queE – 7-carboxy-7-deazaguanine synthase in Escherichia coli [P64554]

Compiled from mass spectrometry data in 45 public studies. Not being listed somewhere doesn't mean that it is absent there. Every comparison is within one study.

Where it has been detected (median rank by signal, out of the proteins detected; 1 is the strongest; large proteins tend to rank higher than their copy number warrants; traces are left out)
- cultured cells (Escherichia coli with Eggerthella lenta)  #410 of 1300 (1 study)
- cultured cells (Escherichia coli with Escherichia phage hildybeyeler)  #880 of 2400 (1 study)
- cultured cells  #930 of 1900 (37 studies, middle half 790 to 1100)
- cultured cells (Escherichia coli with Escherichia virus T7)  #1200 of 2700 (1 study)
- biofilm  #1100 of 2100 (2 studies, 1100 to 1200)

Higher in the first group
- Escherichia coli K-12 cells growing in LB | 90 min outgrowth vs stationary phase (0 min) | 3.3× (n=2)
- Escherichia coli ATCC 25922 grown to early stationary phase in Mueller-Hinton broth | nitroxoline-resistant mutant M1 vs wild type | 1.8× (n=4)
- Escherichia coli ATCC 25922 grown to early stationary phase in Mueller-Hinton broth | nitroxoline-resistant mutant M10 vs wild type | 3.4× (n=4)
- Escherichia coli BW25113 cells grown in M9 minimal medium | glucose plus casamino acids vs glucose only, argR deletion | 1.6× (n=3)
- Escherichia coli cells grown in M9 minimal medium | glucose plus casamino acids vs glucose only, strain LY177 | 1.5× (n=3)
- Escherichia coli BW25113 cells grown in Mueller Hinton broth, exponential phase | tolC ybjP double deletion vs wild type, exponential phase | 1.9× (n=3)
- Escherichia coli BW25113 cells grown in Mueller Hinton broth, stationary phase | tolC ybjP double deletion vs wild type, stationary phase | 1.7× (n=3)
- human SNU-C5 colorectal cancer cells | EPEC-2 infection (2 h) vs uninfected | 6.3× (n=2)
- human SNU-C5 colorectal cancer cells | EPEC-1 TirAA infection (2 h) vs uninfected | 8.8× (n=2)

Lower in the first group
- Escherichia coli K-12 MG1655 cells | L31 deletion vs wild type | 1.6× (n=3)
- Escherichia coli K-12 cells | editing-deficient IleRS vs wild-type IleRS, both with clpB deletion and valine added | 1.7× (n=4)
- Escherichia coli K-12 cells | editing-deficient IleRS vs wild-type IleRS, both with clpB deletion and norvaline added | 1.7× (n=4)
- Escherichia coli K-12 MG1655 cells grown in Gutnick minimal medium and nitrogen-starved for 24 h | hfq deletion vs wild type | 1.4× (n=3)
- soluble fraction of E. coli delta metC cells grown in minimal medium to stationary phase | Resc4 expression vs natural metC expression | 1.9× (n=3)